# Canis lupus DYNLRB1 Dynein light chain roadblock-type 1

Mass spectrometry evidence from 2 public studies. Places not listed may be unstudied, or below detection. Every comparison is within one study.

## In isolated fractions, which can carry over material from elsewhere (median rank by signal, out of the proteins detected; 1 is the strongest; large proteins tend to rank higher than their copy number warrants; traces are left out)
• cerebrospinal fluid, extracellular vesicles	#240 of 1300 (1 study)
• proximal colon, mucus	#560 of 3200 (1 study)
• ileum, mucus	#620 of 3100 (1 study)
• distal colon, mucus	#820 of 3600 (1 study)
• jejunum, mucus	#940 of 3500 (1 study)
• duodenum, mucus	#940 of 3300 (1 study)

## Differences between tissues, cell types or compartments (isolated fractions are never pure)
• SEC fraction 3 (EV-enriched) vs intact CSF — pooled cerebrospinal fluid from dogs — quantified only in SEC fraction 3 (n=3)
• SEC fraction 3 vs SEC fraction 5 — pooled cerebrospinal fluid from dogs — 130x higher (n=3)